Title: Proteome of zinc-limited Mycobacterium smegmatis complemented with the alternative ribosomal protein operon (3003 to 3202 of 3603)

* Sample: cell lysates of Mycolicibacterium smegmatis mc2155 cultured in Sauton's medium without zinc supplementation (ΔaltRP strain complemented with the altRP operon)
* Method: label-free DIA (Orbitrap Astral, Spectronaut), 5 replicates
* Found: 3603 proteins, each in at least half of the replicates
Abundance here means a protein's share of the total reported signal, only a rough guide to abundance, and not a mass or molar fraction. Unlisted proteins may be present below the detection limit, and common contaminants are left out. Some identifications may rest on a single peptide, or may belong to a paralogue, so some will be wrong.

MSMEG_3290 (Regulatory protein): 9.2 ppm, detected in 4 of 5; MSMEG_1570 (Carboxylesterase): 9.2 ppm; MSMEG_5402 (Dehydrogenase DhgA): 9.2 ppm; rip1 (Zinc metalloprotease Rip1): 9.2 ppm; MSMEG_4126 (Hydrolase, isochorismatase family protein): 9.2 ppm; MSMEG_0085 (protein-N(pi)-phosphohistidine--D-fructose phosphotransferase): 9.2 ppm; MSMEG_0249 (Integral membrane protein): 9.2 ppm; MSMEG_1581 (SnoaL-like domain-containing protein): 9.2 ppm; mmpL4b (Mmpl4b): 9.1 ppm.
MSMEG_5478 (Hydroxypyruvate isomerase, putative): 9.1 ppm; MSMEG_4689 (DUF732 domain-containing protein): 9.1 ppm, detected in 4 of 5; MSMEG_5177 (Regulatory protein, TetR): 9.1 ppm, detected in 4 of 5; MSMEG_2725 (Glutamate transporter permease protein GluD): 9.1 ppm, detected in 4 of 5; MSMEG_2954 (LacI-family protein transcriptional regulator): 9.1 ppm, detected in 4 of 5; MSMEG_1052 (Amino acid carrier protein): 9.1 ppm, detected in 4 of 5; tatC (Sec-independent protein translocase protein TatC): 9.1 ppm; MSMEG_4896 (Non-ribosomal peptide synthetase): 9.1 ppm; MSMEG_1741 (TetR-family protein transcriptional regulator): 9.1 ppm, detected in 4 of 5.
mftF (Pre-mycofactocin glycosyltransferase): 9.1 ppm; MSMEG_3803 (Lipoprotein LpqH): 9.1 ppm, detected in 3 of 5; MSMEG_6438 (Histone-like protein Hns): 9 ppm; MSMEG_0207 (MarR-family protein transcriptional regulator): 9 ppm, detected in 4 of 5; MSMEG_4087 (Major facilitator superfamily protein): 9 ppm; MSMEG_2686 (Transmembrane protein): 9 ppm; MSMEG_3705 (MFS-type efflux pump MSMEG_3705): 9 ppm, detected in 3 of 5; MSMEG_3784 (Transcriptional regulator, IclR family protein): 9 ppm; MSMEG_3917 (Uncharacterized protein): 9 ppm, detected in 4 of 5.
MSMEG_2346 (Phytoene synthase): 9 ppm, detected in 4 of 5; MSMEG_3367 (Short-chain dehydrogenase/reductase SDR): 9 ppm; MSMEG_3121 (DNA-binding protein): 8.9 ppm; MSMEG_2044 (Integral membrane transport protein): 8.9 ppm, detected in 3 of 5; MSMEG_3652 (CDP-diacylglycerol-glycerol-3-phosphate): 8.9 ppm; MSMEG_0509 (Transcriptional regulatory protein): 8.9 ppm, detected in 4 of 5; MSMEG_6695 (Cytochrome P450): 8.9 ppm, detected in 3 of 5; MSMEG_5563 (AraC-family protein transcriptional regulator): 8.9 ppm; MSMEG_5857 (Oxidoreductase): 8.9 ppm, detected in 3 of 5.
MSMEG_4712 (Pyruvate dehydrogenase E1 component, alpha subunit): 8.9 ppm; MSMEG_5272 (Conserved exported protein): 8.8 ppm; MSMEG_4702 (ABC-type transporter, permease components): 8.8 ppm; MSMEG_0685 (Oxidoreductase, molybdopterin-binding subunit): 8.8 ppm, detected in 3 of 5; MSMEG_6864 (Transcription regulator): 8.8 ppm; selB (Selenocysteine-specific translation elongation factor): 8.8 ppm; MSMEG_5233 (RmlD substrate binding domain superfamily protein): 8.7 ppm; MSMEG_5741 (DUF218 domain-containing protein): 8.7 ppm; MSMEG_0367 (O-demethylpuromycin-O-methyltransferase): 8.7 ppm.
MSMEG_2595 (Gamma-glutamylisopropylamide synthetase): 8.7 ppm, detected in 4 of 5; MSMEG_3248 (ABC transporter branched chain amino acid transport permease): 8.7 ppm, detected in 4 of 5; MSMEG_4582 (VWA containing CoxE-like protein): 8.7 ppm; MSMEG_2000 (SnoaL-like domain-containing protein): 8.7 ppm; MSMEG_3000 (Metallopeptidase, zinc binding): 8.7 ppm; MSMEG_4111 (Alpha-methylacyl-CoA racemase): 8.7 ppm; MSMEG_0763 (Antibiotic transporter): 8.6 ppm; MSMEG_5396 (KDP operon transcriptional regulatory protein KdpE): 8.6 ppm, detected in 3 of 5; MSMEG_1601 (DUF5319 domain-containing protein): 8.6 ppm, detected in 4 of 5.
MSMEG_3659 (TetR-family protein transcriptional regulator): 8.6 ppm; MSMEG_5255 (Transmembrane protein): 8.6 ppm, detected in 4 of 5; MSMEG_6643 (DNA-binding protein): 8.6 ppm; MSMEG_2429 (Aldo/keto reductase): 8.5 ppm, detected in 4 of 5; MSMEG_6432 (DUF955 domain-containing protein): 8.5 ppm, detected in 3 of 5; MSMEG_2517 (Hydrolase, alpha/beta fold family protein, putative): 8.5 ppm; MSMEG_1446 (NTP pyrophosphohydrolase): 8.5 ppm, detected in 3 of 5; MSMEG_5896 (Virulence factor Mce family protein): 8.5 ppm; MSMEG_1111 (Thioredoxin-like fold domain-containing protein): 8.5 ppm.
murQ (N-acetylmuramic acid 6-phosphate etherase): 8.5 ppm; MSMEG_3633 (Ferric cations import ATP-binding protein FbpC): 8.5 ppm; MSMEG_6689 (CAIB/BAIF family protein): 8.5 ppm, detected in 4 of 5; MSMEG_5865 (Nuclear transport factor 2 family protein): 8.5 ppm, detected in 4 of 5; MSMEG_1518 (NfeD-like C-terminal domain-containing protein): 8.5 ppm, detected in 3 of 5; MSMEG_4256 (NLP/P60 family protein): 8.5 ppm, detected in 4 of 5; MSMEG_5552 (Uncharacterized protein): 8.5 ppm, detected in 3 of 5; galT (Galactose-1-phosphate uridylyltransferase): 8.5 ppm; MSMEG_4243 (non-specific serine/threonine protein kinase): 8.4 ppm.
mycP1 (Mycosin-1): 8.4 ppm; MSMEG_1381 (MmpS5 protein): 8.4 ppm, detected in 4 of 5; MSMEG_0508 (Glycerol-phosphate porter): 8.4 ppm; MSMEG_6688 (Regulatory protein): 8.4 ppm, detected in 4 of 5; eccE1 (ESX-1 secretion system protein EccE1): 8.4 ppm; MSMEG_5120 (Transcriptional regulator): 8.4 ppm; MSMEG_1256 (Uncharacterized protein): 8.3 ppm; MSMEG_1592 (Uncharacterized protein): 8.3 ppm, detected in 4 of 5; MSMEG_5054 (ABC transporter, quaternary amine uptake transporter (QAT) family protein, substrate-binding protein): 8.3 ppm.
MSMEG_1700 (TetR-family protein transcriptional regulator): 8.3 ppm; MSMEG_0892 (Uncharacterized protein): 8.3 ppm; MSMEG_2652 (Manganese transport regulator): 8.3 ppm, detected in 4 of 5; MSMEG_3202 (PE-PGRS family protein): 8.3 ppm; MSMEG_1293 (Xanthine/uracil permeases family protein): 8.3 ppm, detected in 4 of 5; MSMEG_1929 (Uncharacterized protein): 8.3 ppm; MSMEG_0288 (FAD dependent oxidoreductase, putative): 8.3 ppm, detected in 4 of 5; MSMEG_6880 (Hydrophobic amino acid ABC transporter, putative): 8.2 ppm; MSMEG_2906 (Luciferase-like domain-containing protein): 8.2 ppm.
MSMEG_3624 (Urease accessory protein uref): 8.2 ppm; MSMEG_1270 (Secreted protein): 8.2 ppm, detected in 3 of 5; MSMEG_1246 (DNA phosphorothioation-associated methyltransferase): 8.2 ppm, detected in 4 of 5; MSMEG_2279 (3-hydroxyacyl-CoA dehydrogenase type-2): 8.1 ppm; MSMEG_3606 (Transcriptional regulator): 8.1 ppm; MSMEG_2632 (SAM-dependent methyltransferase): 8.1 ppm, detected in 4 of 5; MSMEG_4694 (HNH endonuclease family protein): 8.1 ppm, detected in 3 of 5; MSMEG_6719 (Epoxide hydrolase): 8.1 ppm, detected in 3 of 5; MSMEG_3656 (ABC transporter, permease/ATP-binding protein): 8.1 ppm.
MSMEG_6693 (Glutamine synthetase III): 8.1 ppm; MSMEG_1722 (Uncharacterized protein): 8.1 ppm; MSMEG_2535 (Dehydrogenase/reductase SDR family protein member 10): 8.1 ppm, detected in 4 of 5; MSMEG_1886 (Fatty acid desaturase): 8 ppm, detected in 4 of 5; MSMEG_2099 (ABC transporter, substrate binding protein [nitrate/sulfonate], putative): 8 ppm; MSMEG_1375 (Tagatose-1,6-bisphosphate aldolase GatY): 8 ppm; MSMEG_6177 (Galactonate dehydratase): 8 ppm, detected in 4 of 5; MSMEG_0203 (IS1096, tnpR protein): 8 ppm; MSMEG_4656 (Sugar ABC transporter ATP-binding protein): 8 ppm, detected in 4 of 5.
MSMEG_2344 (Dehydrogenase): 8 ppm; MSMEG_3592 (Secreted protein): 8 ppm; MSMEG_6190 (Metallo-beta-lactamase family protein): 8 ppm; MSMEG_5349 (Mycothiol-dependent maleylpyruvate isomerase metal-binding domain-containing protein): 8 ppm; MSMEG_3492 (Phosphodiesterase): 8 ppm; MSMEG_6662 (Short chain dehydrogenase): 8 ppm; MSMEG_4985 (Carbonic anhydrase): 8 ppm; MSMEG_2396 (Uncharacterized protein): 7.9 ppm; MSMEG_6874 (Aldehyde dehydrogenase): 7.9 ppm.
MSMEG_0318 (AMP-dependent synthetase and ligase): 7.9 ppm, detected in 4 of 5; MSMEG_1497 (Acyl-CoA dehydrogenase family protein member 8): 7.9 ppm, detected in 4 of 5; MSMEG_5998 (Deazaflavin-dependent nitroreductase family protein): 7.9 ppm; MSMEG_4710 (Dihydrolipoamide acetyltransferase component of pyruvate dehydrogenase complex): 7.9 ppm; MSMEG_6371 (GntR-family protein regulator): 7.9 ppm, detected in 4 of 5; MSMEG_5693 (Transporter, major facilitator family protein): 7.9 ppm, detected in 4 of 5; MSMEG_5644 (Membrane protein): 7.8 ppm; amiF (Formamidase): 7.8 ppm; MSMEG_6000 (Short chain dehydrogenase): 7.8 ppm, detected in 3 of 5.
mutT1 (8-oxo-(d)GTP phosphatase): 7.8 ppm; MSMEG_1640 (ATP/GTP-binding protein): 7.8 ppm; MSMEG_1985 (Transcriptional regulator, LysR family protein): 7.7 ppm; MSMEG_1198 (Response regulator): 7.7 ppm, detected in 3 of 5; MSMEG_3765 (Transcriptional regulator): 7.7 ppm; MSMEG_2917 (Secreted protein): 7.7 ppm, detected in 3 of 5; MSMEG_6840 (LysR-family protein transcriptional regulator): 7.7 ppm, detected in 3 of 5; ehuC (Ectoine/hydroxyectoine ABC transporter, permease protein EhuC): 7.7 ppm, detected in 3 of 5; MSMEG_5681 (ferredoxin--NADP(+) reductase): 7.6 ppm, detected in 4 of 5.
MSMEG_5825 (Na+/H+ antiporter): 7.6 ppm, detected in 3 of 5; MSMEG_0343 (TetR-family protein transcriptional regulator): 7.6 ppm; MSMEG_1005 (Methyltransferase type 11): 7.6 ppm, detected in 4 of 5; MSMEG_3400 (Glutamyl-tRNA(Gln) amidotransferase subunit A): 7.6 ppm; MSMEG_0612 (Transcriptional regulator, TetR family protein): 7.5 ppm; MSMEG_5595 (MarR-family protein transcriptional regulator): 7.5 ppm; MSMEG_1060 (Lsr2 protein): 7.5 ppm, detected in 3 of 5; MSMEG_0246 (histidine kinase): 7.5 ppm, detected in 4 of 5; lspA (Lipoprotein signal peptidase): 7.5 ppm, detected in 3 of 5.
cysT (Sulfate transport system permease protein CysT): 7.4 ppm; MSMEG_5051 (Major facilitator superfamily protein): 7.4 ppm; MSMEG_3108 (ABC transporter, ATPase subunit): 7.4 ppm; MSMEG_5492 (Acetyl-CoA carboxylase carboxyltransferase): 7.4 ppm; MSMEG_6617 (Nudix hydrolase): 7.4 ppm, detected in 3 of 5; MSMEG_1841 (Rubredoxin): 7.3 ppm, detected in 4 of 5; MSMEG_4271 (DUF8174 domain-containing protein): 7.3 ppm; MSMEG_4261 (Cytochrome bc1 complex cytochrome c subunit): 7.3 ppm, detected in 4 of 5; MSMEG_6661 (O-methyltransferase, putative): 7.3 ppm, detected in 3 of 5.
MSMEG_0985 (Sugar transporter family protein): 7.3 ppm, detected in 4 of 5; MSMEG_5505 (DUF1707 domain-containing protein): 7.2 ppm, detected in 4 of 5; MSMEG_5158 (Sensor histidine kinase): 7.2 ppm; MSMEG_2420 (DUF4878 domain-containing protein): 7.2 ppm, detected in 4 of 5; MSMEG_2386 (Transcriptional regulator, IclR family protein): 7.2 ppm, detected in 4 of 5; MSMEG_1787 (RsbW protein): 7.2 ppm, detected in 3 of 5; MSMEG_5907 (Acyl-CoA dehydrogenase): 7.2 ppm; MSMEG_4762 (ABC transporter binding protein): 7.2 ppm; MSMEG_2428 (DNA-binding protein): 7.2 ppm, detected in 4 of 5.
MSMEG_0742 (Probable transcriptional regulatory protein): 7.2 ppm; ctaB (Protoheme IX farnesyltransferase): 7.2 ppm; MSMEG_4943 (ATP synthase I): 7.2 ppm; MSMEG_4586 (ABC nitrate/sulfonate/bicarbonate family protein transporter, periplasmic ligand binding protein): 7.2 ppm, detected in 4 of 5; MSMEG_4990 (DNA-binding response regulator): 7.2 ppm; MSMEG_1817 (Probable conserved transmembrane protein): 7.2 ppm; MSMEG_3649 (DUF881 domain-containing protein): 7.2 ppm; MSMEG_3136 (Heme peroxidase superfamily protein): 7.1 ppm; MSMEG_4683 (DNA-(apurinic or apyrimidinic site) lyase): 7.1 ppm.
MSMEG_0438 (Periplasmic binding protein): 7.1 ppm; MSMEG_2636 (Regulatory protein, LacI): 7.1 ppm; MSMEG_1035 (Glycosyltransferase RgtA/B/C/D-like domain-containing protein): 7.1 ppm, detected in 4 of 5; MSMEG_1315 (Transporter, small conductance mechanosensitive ion channel (MscS) family protein): 7 ppm, detected in 3 of 5; MSMEG_6919 (Proline-rich 28 kDa antigen): 7 ppm; MSMEG_2544 (Transcriptional regulator, LysR family protein): 6.9 ppm; MSMEG_1043 (GntR-family protein transcriptional regulator): 6.9 ppm, detected in 4 of 5; MSMEG_6473 (Tetracenomycin polyketide synthesis O-methyltransferase TcmP): 6.9 ppm; MSMEG_1297 (Hydroxydechloroatrazine ethylaminohydrolase): 6.9 ppm, detected in 3 of 5.
MSMEG_4970 (Adhesin domain-containing protein): 6.9 ppm; MSMEG_4247 (Polyprenol-phosphate-mannose-dependent alpha-(1-2)-phosphatidylinositol mannoside mannosyltransferase): 6.9 ppm; MSMEG_1058 (IS1096, tnpR protein): 6.8 ppm; MSMEG_4205 (Transcriptional regulator): 6.8 ppm, detected in 4 of 5; MSMEG_2637 (Oxidoreductase, Gfo/Idh/MocA family protein): 6.8 ppm, detected in 4 of 5; MSMEG_3508 (Hydrolase, alpha/beta hydrolase fold family protein): 6.8 ppm, detected in 4 of 5; MSMEG_6483 (Methyltransferase type 11): 6.8 ppm; MSMEG_6139 (HTH-type transcriptional regulator): 6.8 ppm, detected in 4 of 5; MSMEG_4995 (Oligopeptide transport system permease protein AppB): 6.8 ppm.
MSMEG_3884 (DUF4333 domain-containing protein): 6.8 ppm; MSMEG_6764 (Transcriptional regulator, TetR family protein): 6.7 ppm, detected in 4 of 5; MSMEG_3233 (Cytochrome D ubiquinol oxidase subunit 1): 6.7 ppm, detected in 3 of 5; phoH2 (Protein PhoH2): 6.7 ppm; MSMEG_5733 (Universal stress protein family protein): 6.7 ppm; MSMEG_5700 (Secreted protein): 6.7 ppm, detected in 4 of 5; MSMEG_4241 (Alpha-(1->6)-mannopyranosyltransferase A): 6.7 ppm, detected in 4 of 5; MSMEG_3269 (Sugar ABC transporter ATP-binding protein): 6.7 ppm; MSMEG_2453 (Transcriptional regulator, GntR family protein): 6.7 ppm.
MSMEG_5335 (Formamidase): 6.7 ppm, detected in 3 of 5; MSMEG_4540 (Acetyltransferase, gnat family protein): 6.7 ppm.